# PPP1R12A, Protein phosphatase 1 regulatory subunit in Bos taurus

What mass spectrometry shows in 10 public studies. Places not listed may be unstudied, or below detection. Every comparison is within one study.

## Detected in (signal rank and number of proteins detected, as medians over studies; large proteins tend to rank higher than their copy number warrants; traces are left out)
• arcuate nucleus [#460 of 4300 (1 study)]
• testis [#620 of 4400 (1 study)]
• MDBK cells [#1000 of 3100 (1 study)]
• MDBK cells (Bos taurus with Caprine alphaherpesvirus 1) [#1100 of 3100 (1 study)]
• corpus luteum [#900 of 1700 (1 study)]
• anterior pituitary [#1500 of 3800 (1 study)]
• blastocyst [#1300 of 2300 (1 study)]
• myoblasts [#1900 of 4800 (1 study)]
• submandibular gland [#2000 of 3100 (1 study)]
• kidney [#3100 of 5200 (1 study)]

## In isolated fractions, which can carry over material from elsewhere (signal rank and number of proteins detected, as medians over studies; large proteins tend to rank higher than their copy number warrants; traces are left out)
• oviduct, decellularized extracellular matrix [#320 of 2500 (1 study)]
• endometrium, decellularized extracellular matrix [#330 of 1900 (1 study)]
• ovarian medulla, decellularized extracellular matrix [#410 of 2200 (1 study)]
• ovarian cortex, decellularized extracellular matrix [#410 of 1900 (1 study)]

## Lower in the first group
• pregnancy month >7 vs month 1-2 — corpus luteum of German Fleckvieh dairy cows — 2-fold (n=8)